Syt13 (Synaptotagmin-13), Rattus norvegicus [Q925B5]

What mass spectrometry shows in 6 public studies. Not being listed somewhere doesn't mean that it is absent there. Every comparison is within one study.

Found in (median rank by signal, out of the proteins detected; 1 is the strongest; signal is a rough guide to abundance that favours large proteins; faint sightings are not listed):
INS-1 cells; rank 2700 of 5000 (1 study)
INS-1E cells; rank 4100 of 10000 (1 study)
neurointermediate lobe of pituitary; rank 3700 of 7400 (2 studies, 2900 to 4500)
frontal cortex; rank 4600 of 6700 (1 study)

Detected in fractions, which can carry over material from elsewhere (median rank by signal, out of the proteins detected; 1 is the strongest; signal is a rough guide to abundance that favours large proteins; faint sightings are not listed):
INS-1E cells, membranes; rank 2400 of 9300 (1 study)

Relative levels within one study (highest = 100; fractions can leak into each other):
fractions of INS-1E cells: membranes 100, whole 47, nucleus 44, cytoplasm 8

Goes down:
thapsigargin 200 nM (16 h) vs untreated [rat INS-1E insulinoma cells]: 2.6x (n=2)
thapsigargin 200 nM (24 h) vs untreated [rat INS-1E insulinoma cells]: 3.8x (n=2)

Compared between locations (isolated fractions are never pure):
cytoplasm vs total lysate [Rattus norvegicus INS-1E cells]: 6.6x lower (n=3)
membrane fraction vs total lysate [Rattus norvegicus INS-1E cells]: 1.7x higher (n=3)